Protachykinin-1 (TAC1) in Homo sapiens

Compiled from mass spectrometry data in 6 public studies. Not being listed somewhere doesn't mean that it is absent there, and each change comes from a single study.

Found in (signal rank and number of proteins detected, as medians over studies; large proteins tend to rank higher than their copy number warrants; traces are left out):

jejunum; rank 29 of 160 (1 study)
iPSC-derived dopaminergic neurons; rank 2200 of 8800 (1 study)
Merkel cell carcinoma xenograft tumor (Homo sapiens with Mus musculus); rank 2500 of 11000 (1 study)
hippocampus; rank 2300 of 4100 (1 study)
substantia nigra; rank 2700 of 5000 (2 studies, 2400 to 3100)